**CLASP1 (CLIP-associating protein 1) in Homo sapiens (entries 1 to 296 of 888)**

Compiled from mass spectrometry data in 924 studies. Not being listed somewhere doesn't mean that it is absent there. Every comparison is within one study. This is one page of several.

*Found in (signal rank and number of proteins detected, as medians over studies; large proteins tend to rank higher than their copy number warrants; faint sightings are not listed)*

* stool	rank 74 of 370 (1 study)
* embryoid bodies	rank 330 of 7200 (1 study)
* iPSC-derived neural cells	rank 370 of 8300 (1 study)
* iPSC-derived neuronal cells	rank 390 of 7600 (1 study)
* fibroblasts (Homo sapiens with Murine respirovirus)	rank 390 of 7300 (1 study)
* renal proximal tubular epithelial cells (Homo sapiens with BK polyomavirus)	rank 450 of 7500 (1 study)
* iPSC-derived cortical neurons	rank 410 of 5500 (2 studies, 310 to 510)
* renal proximal tubular epithelial cells	rank 490 of 7500 (1 study)
* OCI-Ly1 cells	rank 510 of 7900 (1 study)
* COR-L24 cells	rank 580 of 8500 (1 study)
* KBM-7 cells	rank 570 of 7500 (1 study)
* JJN-3 cells	rank 650 of 8400 (1 study)
* urothelial cells (Homo sapiens with BK polyomavirus)	rank 620 of 7500 (1 study)
* D283 Med cells	rank 700 of 9600 (1 study)
* GSC456 glioblastoma stem cells	rank 600 of 7000 (1 study)
* urothelial cells	rank 640 of 7500 (1 study)
* HCCLM3 cells	rank 570 of 5800 (1 study)
* brain organoids (Homo sapiens with Oropouche virus)	rank 550 of 5200 (1 study)
* NCI-H929 cells	rank 700 of 8500 (1 study)
* K029A cells	rank 670 of 6600 (1 study)
* MAST109 cells	rank 780 of 8700 (1 study)
* foreskin fibroblasts	rank 740 of 7200 (1 study)
* TIG-3 cells	rank 720 of 6700 (1 study)
* T2 cells	rank 620 of 4700 (1 study)
* TT cells	rank 830 of 8100 (1 study)
* KM12L4a cells	rank 690 of 5600 (1 study)
* NB1 cells	rank 850 of 8300 (2 studies, 200 to 1500)
* Mast97 cells	rank 870 of 8700 (1 study)
* embryonic stem cells	rank 800 of 7200 (5 studies, 580 to 2600)
* kidney tubular epithelial cells	rank 920 of 9200 (1 study)
* LM2 cells	rank 840 of 7400 (1 study)
* pluripotent stem cell-derived neurons	rank 630 of 4100 (1 study)
* MEL202 R625G-DEG cells	rank 890 of 7900 (1 study)
* 1321N1 cells	rank 1000 of 11000 (1 study)
* KCNR cells	rank 960 of 8700 (1 study)
* HMy2.C1R cells	rank 910 of 7700 (1 study)
* HEK293T cells (Homo sapiens with Severe acute respiratory syndrome coronavirus 2)	rank 770 of 5200 (1 study)
* pleura	rank 810 of 5500 (1 study)
* T-ALL cells	rank 950 of 7500 (1 study)
* prefrontal cortex	rank 1000 of 8500 (1 study)
* MOLT-4 cells	rank 870 of 5600 (2 studies, 770 to 980)
* iPSC-derived astrocytes (Homo sapiens with JC polyomavirus)	rank 1000 of 7600 (1 study)
* osteosarcoma cells	rank 1000 of 7100 (1 study)
* Ewing sarcoma xenograft tumors (Homo sapiens with Mus musculus)	rank 900 of 5600 (1 study)
* pancreatic neuroendocrine neoplasm	rank 1000 of 7000 (1 study)
* bone marrow mesenchymal stem cells	rank 1000 of 7100 (1 study)
* 1BR3-hTERT cells	rank 1100 of 7400 (1 study)
* HFFF-TERT fibroblasts	rank 1000 of 6900 (2 studies, 660 to 1400)
* induced neurons	rank 950 of 5900 (5 studies, 530 to 1000)
* HFFF-TERT fibroblasts (Homo sapiens with Vaccinia virus)	rank 1000 of 6900 (2 studies, 640 to 1400)
* LN-229 cells	rank 560 of 2000 (2 studies, 300 to 820)
* iPSC-derived neurons	rank 1000 of 6800 (6 studies, 560 to 2200)
* tumor pericytes	rank 950 of 5600 (1 study)
* mesangial cells	rank 1100 of 6800 (1 study)
* white matter	rank 760 of 3600 (3 studies, 660 to 2000)
* cervical squamous cell carcinoma cells	rank 1000 of 6300 (1 study)
* MDA-MB-231-LM2 cells	rank 970 of 5600 (1 study)
* SK-MEL-28 cells	rank 1400 of 11000 (1 study)
* stem cell-derived cerebral organoids	rank 980 of 5600 (1 study)
* TEX cells	rank 1100 of 6800 (1 study)
* HaCaT cells (Homo sapiens with Human alphaherpesvirus 1)	rank 1000 of 5800 (1 study)
* medulloblastoma	rank 1200 of 7700 (2 studies, 1100 to 1300)
* giant cell tumor of bone cells	rank 1100 of 7000 (1 study)
* cortical organoids	rank 950 of 4900 (4 studies, 420 to 1200)
* RC-K8 cells	rank 1200 of 7800 (1 study)
* testis	rank 1000 of 5700 (1 study)
* HFFF-TERT fibroblasts (Homo sapiens with human cytomegalovirus)	rank 1100 of 5800 (1 study)
* lentoid bodies	rank 1300 of 8700 (1 study)
* medulloblastoma tumor	rank 1300 of 8300 (1 study)
* osteoblasts	rank 1200 of 7100 (1 study)
* midbrain organoids	rank 980 of 4400 (2 studies, 860 to 1100)
* tumor	rank 1200 of 6200 (1 study)
* neural stem cells	rank 1400 of 8400 (2 studies, 1100 to 1700)
* SK-MEL-239 cells	rank 1100 of 4700 (1 study)
* NCI-H1568 cells	rank 1300 of 7200 (1 study)
* hippocampal graft (Homo sapiens with Mus musculus)	rank 1400 of 7600 (1 study)
* HFFF2 cells	rank 1300 of 6700 (1 study)
* iPSC-derived retinal pigment epithelium	rank 1400 of 7600 (1 study)
* NBL-S cells	rank 980 of 3900 (1 study)
* A-498 cells	rank 1200 of 5300 (2 studies, 600 to 1700)
* ovarian clear cell carcinoma cells	rank 1200 of 6100 (1 study)
* occipital cortex	rank 990 of 3800 (1 study)
* hESC-derived organoids	rank 1400 of 7200 (1 study)
* blood platelets	rank 980 of 3700 (2 studies, 960 to 1000)
* MKL-1 cells (Homo sapiens with Merkel cell polyomavirus)	rank 1000 of 3900 (1 study)
* metastatic pancreatic ductal adenocarcinoma tumor	rank 1400 of 7000 (1 study)
* high-grade glioma	rank 1100 of 4600 (1 study)
* A1847 cells	rank 1100 of 4400 (1 study)
* T24 cells	rank 1500 of 7700 (2 studies, 1100 to 1900)
* SGBS preadipocytes	rank 860 of 2600 (1 study)
* MDA-MB-468 cells	rank 1300 of 6200 (4 studies, 1100 to 2700)
* OVCAR-8 cells	rank 1400 of 6300 (2 studies, 490 to 2200)
* parietal cortex	rank 1000 of 3700 (1 study)
* LS180 cells	rank 1800 of 11000 (1 study)
* A673 cells	rank 1300 of 5900 (2 studies, 870 to 1800)
* SK-N-BE(2) cells (Homo sapiens with Human alphaherpesvirus 3)	rank 1300 of 5600 (1 study)
* interventricular septum	rank 1300 of 5400 (1 study)
* Huh7 cells (Homo sapiens with MERS coronavirus)	rank 1400 of 6900 (1 study)
* HEL cells	rank 1300 of 5500 (1 study)
* Burkitt lymphoma tumor	rank 1200 of 4900 (1 study)
* SNU-C5 cells (Homo sapiens with Escherichia coli)	rank 1700 of 9100 (1 study)
* Hep3B2.1-7 cells	rank 1400 of 6600 (1 study)
* NT2-D1 cells	rank 1300 of 4800 (1 study)
* MRC-5 cells	rank 1100 of 3500 (1 study)
* SH-SY5Y cells	rank 1600 of 7300 (14 studies, middle half 1000 to 2000)
* BT-20 cells	rank 1600 of 8100 (1 study)
* induced pluripotent stem cells	rank 1600 of 7300 (16 studies, middle half 1200 to 2100)
* A549 cells (Homo sapiens with Human adenovirus C serotype 5)	rank 1400 of 5600 (1 study)
* Ewing sarcoma cells	rank 1600 of 7300 (1 study)
* H9 embryonic stem cells	rank 1200 of 4600 (1 study)
* heart left ventricle	rank 1200 of 4300 (4 studies, 870 to 2100)
* HL-60 cells	rank 1400 of 5700 (3 studies, 1100 to 2200)
* WaGa cells (Homo sapiens with Merkel cell polyomavirus)	rank 1200 of 4200 (1 study)
* SK-N-BE(2) cells	rank 1500 of 6600 (2 studies, 1300 to 1800)
* UPMM2 cells	rank 1000 of 3000 (1 study)
* iPSC-derived midbrain progenitor cells	rank 1500 of 6700 (1 study)
* MD55A3 cells	rank 1600 of 7700 (1 study)
* HT-1080 cells	rank 1700 of 8200 (3 studies, 1600 to 3400)
* naive pluripotent stem cells	rank 1200 of 4300 (1 study)
* kidney tubulointerstitium	rank 1600 of 6800 (1 study)
* hTERT RPE-1 cells	rank 1700 of 7800 (2 studies, 690 to 2700)
* cortical plate	rank 970 of 2600 (1 study)
* RS4;11 cells	rank 1500 of 5800 (1 study)
* U1 cells (Homo sapiens with Human immunodeficiency virus 1)	rank 1500 of 6400 (1 study)
* mesenchymal stem cells	rank 1600 of 6900 (2 studies, 1300 to 1900)
* sensorimotor cortex	rank 1100 of 3200 (1 study)
* organotypic epidermis	rank 1600 of 6700 (1 study)
* RD cells	rank 1700 of 7700 (2 studies, 1500 to 2000)
* SNU-C5 cells	rank 1800 of 8000 (1 study)
* GAMG cells	rank 1700 of 7000 (2 studies, 1600 to 1800)
* ERα-CALUX cells	rank 1400 of 4700 (1 study)
* CHME3 cells	rank 1200 of 3800 (1 study)
* hematopoietic stem cells	rank 1200 of 3500 (1 study)
* PNT1A cells	rank 1500 of 5300 (1 study)
* SET-2 cells	rank 1600 of 5900 (1 study)
* bone marrow mesenchymal stromal cells	rank 1600 of 5800 (1 study)
* Calu-3 cells (Homo sapiens with Severe acute respiratory syndrome coronavirus 2)	rank 1800 of 7400 (4 studies, 760 to 3300)
* MO3.13 cells	rank 1200 of 3200 (1 study)
* U2OS cells	rank 1500 of 5400 (17 studies, middle half 1100 to 1900)
* HEL92.1.7 cells	rank 1600 of 5800 (1 study)
* cerebral organoids	rank 1600 of 5700 (8 studies, middle half 1400 to 1800)
* JeKo-1 cells	rank 1500 of 5500 (1 study)
* neuroblastoma cells	rank 1300 of 3800 (1 study)
* SW1990 cells	rank 1700 of 7000 (1 study)
* dermal microvascular endothelial cells	rank 1700 of 6700 (2 studies, 730 to 2700)
* SiHa cells (Homo sapiens with Human papillomavirus type 16)	rank 1300 of 3900 (1 study)
* SKOV3-IP1 cells	rank 1700 of 6300 (1 study)
* DAOY cells	rank 1600 of 5900 (2 studies, 1400 to 1800)
* lymphoma cell lines	rank 2000 of 9100 (1 study)
* HaCaT cells	rank 1900 of 8400 (3 studies, 1000 to 2300)
* SNU-423 cells	rank 1700 of 6600 (1 study)
* placenta barrier model	rank 1800 of 7000 (1 study)
* cultured cancer cells	rank 1900 of 8300 (1 study)
* bladder cancer cell lines	rank 1500 of 4900 (1 study)
* cancer cell lines	rank 1800 of 6900 (2 studies, 1700 to 1800)
* HFFF-TERT fibroblasts (Homo sapiens with Human betaherpesvirus 5)	rank 1800 of 7000 (2 studies, 1100 to 2400)
* patient-derived glioblastoma cells	rank 1400 of 4100 (1 study)
* HLE-B3 cells	rank 1500 of 4600 (1 study)
* cultured breast cell line	rank 1800 of 6900 (1 study)
* iPSC-derived cardiac cells	rank 1800 of 6800 (1 study)
* dental pulp stem cells	rank 1400 of 4400 (1 study)
* AC16 cells (Homo sapiens with Severe acute respiratory syndrome coronavirus 2)	rank 1400 of 4400 (1 study)
* neural stem cell spheroids	rank 1100 of 2600 (1 study)
* HPAC cells	rank 1700 of 6100 (1 study)
* frontal cortex	rank 1300 of 3700 (3 studies, 930 to 2100)
* neural progenitor cells	rank 1800 of 6500 (4 studies, 1500 to 2200)
* MNT-1 cells	rank 1700 of 5800 (2 studies, 1600 to 1800)
* ARPE-19 cells	rank 1800 of 6600 (2 studies, 790 to 2800)
* iPS cells	rank 1400 of 3800 (4 studies, 1200 to 1600)
* 293T cells	rank 1900 of 7600 (1 study)
* temporal lobe	rank 1300 of 3800 (1 study)
* U-87 MG cells	rank 1900 of 7400 (3 studies, 1700 to 2500)
* SUM159PT cells	rank 1600 of 5600 (5 studies, 630 to 3600)
* Huh7 cells (Homo sapiens with SARS coronavirus)	rank 1800 of 6500 (1 study)
* HAP1 cells	rank 1800 of 7000 (10 studies, middle half 1300 to 2400)
* KYSE-270 cells	rank 2000 of 8300 (1 study)
* 293T cells (Homo sapiens with Severe acute respiratory syndrome coronavirus 2)	rank 1900 of 7600 (1 study)
* UPMD2 cells	rank 1200 of 3200 (1 study)
* SU.86.86 cells	rank 2000 of 7900 (1 study)
* fibroblasts	rank 1900 of 7300 (3 studies, 420 to 3300)
* middle temporal gyrus	rank 1300 of 3200 (1 study)
* BT-549 cells	rank 1700 of 5900 (4 studies, 1100 to 2200)
* DKFZ-BT40 cells	rank 1700 of 5600 (1 study)
* THP-1 macrophages (Homo sapiens with Vaccinia virus)	rank 1900 of 7200 (1 study)
* iPSC-derived myoblasts	rank 1700 of 5700 (1 study)
* A2780 cells	rank 1900 of 7300 (3 studies, 1600 to 2900)
* SCaBER cells	rank 1600 of 5400 (1 study)
* differentiated neural progenitor cells	rank 1700 of 5900 (1 study)
* cerebral cortex	rank 1700 of 5500 (4 studies, 1500 to 2100)
* Flp-In T-REx 293 cells	rank 2100 of 8300 (1 study)
* LM3 cells	rank 1600 of 5300 (1 study)
* neuroepithelial stem cells	rank 1300 of 3200 (1 study)
* platelets	rank 1400 of 3500 (5 studies, 1200 to 1500)
* dorsolateral prefrontal cortex	rank 1200 of 2800 (1 study)
* C-28/I2 cells	rank 1400 of 3800 (1 study)
* AsPC-1 cells	rank 1700 of 5300 (2 studies, 1400 to 2000)
* RPMI-8226 cells	rank 1800 of 6200 (2 studies, 1500 to 2100)
* SK-BR-3 cells	rank 1700 of 5700 (2 studies, 1400 to 2000)
* U937 cells	rank 1800 of 5800 (5 studies, 820 to 2500)
* iPSC-derived dopaminergic neurons	rank 2100 of 8800 (1 study)
* endothelial cells	rank 1500 of 4300 (1 study)
* hepatocytes	rank 1600 of 4800 (4 studies, 540 to 3400)
* A549-hACE2 cells (Homo sapiens with Severe acute respiratory syndrome coronavirus 2)	rank 1900 of 6700 (1 study)
* H4 cells	rank 1700 of 5100 (1 study)
* RKO cells	rank 1800 of 5900 (7 studies, 420 to 2800)
* Kasumi-1 cells	rank 1700 of 5000 (2 studies, 1300 to 2000)
* podocytes	rank 1200 of 2400 (1 study)
* LS1034 cells	rank 2100 of 7900 (1 study)
* diffuse intrinsic pontine glioma cells	rank 1500 of 4100 (1 study)
* iPSC-derived cardioids	rank 1600 of 4600 (1 study)
* LNCaP AI cells	rank 2000 of 6700 (1 study)
* MelJuSo cells	rank 2000 of 6700 (1 study)
* skin-derived mast cells	rank 1500 of 4100 (1 study)
* KG-1 cells	rank 1900 of 6000 (1 study)
* LS174T cells	rank 1900 of 6000 (1 study)
* blood serum	rank 880 of 1300 (1 study)
* A549 cells (Homo sapiens with Influenza B virus)	rank 1800 of 5300 (1 study)
* A549-hACE2 cells	rank 2000 of 6700 (1 study)
* LX-2 cells	rank 2100 of 7300 (2 studies, 2000 to 2200)
* SD-1 cells	rank 1800 of 5700 (1 study)
* HFF-1 cells	rank 1800 of 5400 (3 studies, 660 to 2300)
* MM6 cells	rank 1900 of 5900 (1 study)
* pericytes	rank 2000 of 6500 (1 study)
* SK-OV-3 cells	rank 1600 of 4400 (4 studies, 1600 to 2200)
* Merkel cell carcinoma xenograft tumor (Homo sapiens with Mus musculus)	rank 2500 of 11000 (1 study)
* pericytes (Homo sapiens with Severe acute respiratory syndrome coronavirus 2)	rank 2000 of 6500 (1 study)
* RD cells (Homo sapiens with Enterovirus A71)	rank 1300 of 2600 (1 study)
* MCF10A cells	rank 2000 of 6300 (7 studies, 900 to 2800)
* glioma stem cells	rank 1800 of 5300 (2 studies, 1700 to 1900)
* BJ-5ta cells	rank 2000 of 6400 (1 study)
* GP2d cells	rank 2000 of 6200 (1 study)
* dermal lymphatic endothelial cells	rank 1700 of 4600 (1 study)
* iPSC-derived astrocytes	rank 2100 of 6800 (4 studies, 180 to 2200)
* RPE1 cells	rank 1800 of 5100 (2 studies, 1700 to 1900)
* skeletal muscle	rank 1700 of 4700 (3 studies, 1200 to 1800)
* pericytes (Homo sapiens with Human immunodeficiency virus 1 with Severe acute respiratory syndrome coronavirus 2)	rank 2000 of 6500 (1 study)
* SW620 cells	rank 2100 of 6700 (4 studies, 1700 to 3100)
* PeTa cells	rank 1500 of 3700 (1 study)
* double-positive cells	rank 1900 of 5800 (1 study)
* liver sinusoidal endothelial cells	rank 2100 of 6800 (1 study)
* OCI cells	rank 1400 of 2900 (1 study)
* OCI-AML3 cells	rank 2000 of 6000 (1 study)
* dentate gyrus	rank 1800 of 4900 (1 study)
* U251 cells	rank 2100 of 6600 (2 studies, 2000 to 2200)
* synovial fibroblasts	rank 2000 of 6000 (1 study)
* neurons	rank 1900 of 5800 (1 study)
* Huh7 cells (Homo sapiens with Severe acute respiratory syndrome coronavirus 2)	rank 2200 of 7600 (1 study)
* KG-1a cells	rank 2000 of 6000 (1 study)
* right atrium	rank 1900 of 5200 (2 studies, 1500 to 2200)
* skeletal muscle fibers	rank 1400 of 2800 (2 studies, 1200 to 1500)
* A549 cells	rank 2100 of 6700 (22 studies, middle half 1800 to 2900)
* Hs 578T cells	rank 1900 of 5600 (2 studies, 1500 to 2400)
* HT-29 cells	rank 2200 of 7500 (5 studies, 1300 to 2900)
* IGROV1 cells	rank 1900 of 5200 (1 study)
* cancer-associated fibroblasts	rank 2100 of 6700 (2 studies, 1500 to 2800)
* PL-21 cells	rank 2000 of 5700 (1 study)
* Mono-Mac-6 cells	rank 2000 of 6000 (1 study)
* glioblastoma stem cells	rank 1500 of 3400 (1 study)
* hCMEC/D3 cells	rank 1900 of 5500 (2 studies)
* Caki-2 cells	rank 1500 of 3300 (1 study)
* NB4 cells	rank 2000 of 6000 (1 study)
* SKM-1 cells	rank 2000 of 6000 (1 study)
* left atrium	rank 1900 of 5300 (1 study)
* SEM cells	rank 2400 of 8100 (1 study)
* medulla oblongata	rank 1400 of 2900 (1 study)
* brain	rank 1900 of 5100 (3 studies, 1600 to 2000)
* A375 cells	rank 2000 of 6100 (11 studies, middle half 1200 to 2500)
* N/TERT keratinocytes	rank 1800 of 4700 (1 study)
* JHOC-5 cells	rank 2200 of 6900 (2 studies, 1200 to 3100)
* iPSC-derived podocytes	rank 1500 of 3400 (1 study)
* telencephalic organoids	rank 2000 of 5900 (1 study)
* pancreatic stellate cells	rank 1700 of 4200 (1 study)
* MDA-MB-231 cells	rank 1900 of 5300 (26 studies, middle half 1500 to 2500)
* PC-3 cells	rank 2100 of 6400 (9 studies, middle half 1900 to 3500)
* bronchial epithelial cells	rank 2000 of 5500 (1 study)
* Ramos cells	rank 2000 of 5500 (4 studies, 1400 to 2800)
* HPNE cells	rank 1900 of 4900 (1 study)
* A549 cells (Homo sapiens with Influenza A virus)	rank 2300 of 7100 (4 studies, 1800 to 3300)
* left ventricle	rank 2000 of 5600 (4 studies, 1800 to 2500)
* SK-MEL-147 cells	rank 2400 of 8000 (1 study)
* RCC4 cells	rank 2200 of 6300 (1 study)
* OCI-AML2 cells	rank 2100 of 6100 (1 study)
* 451Lu cells	rank 1700 of 4000 (1 study)
* substantia nigra	rank 1900 of 5000 (2 studies, 1800 to 2100)
* pancreatic tumor	rank 2500 of 8200 (2 studies, 2100 to 2800)
* HEK293T cells	rank 2000 of 5700 (37 studies, middle half 1600 to 2600)
* UT-7 cells	rank 2100 of 5900 (1 study)
* melanoma	rank 2300 of 7400 (2 studies, 2200 to 2500)
* iPSC-derived cardiomyocytes	rank 2100 of 6000 (7 studies, 1300 to 3200)
* CD34+ hematopoietic stem/progenitor cells	rank 2300 of 7000 (1 study)
* hippocampus	rank 1800 of 4200 (3 studies, 1800 to 3000)
* T47D cells	rank 2000 of 5600 (3 studies, 1400 to 2500)
* 22Rv1 cells	rank 2100 of 6000 (5 studies, 1700 to 3700)
* SIG-M5 cells	rank 2100 of 5800 (1 study)
* bronchial epithelial cells (Homo sapiens with Severe acute respiratory syndrome coronavirus 2)	rank 2000 of 5400 (1 study)
* WM239A cells	rank 2300 of 7200 (1 study)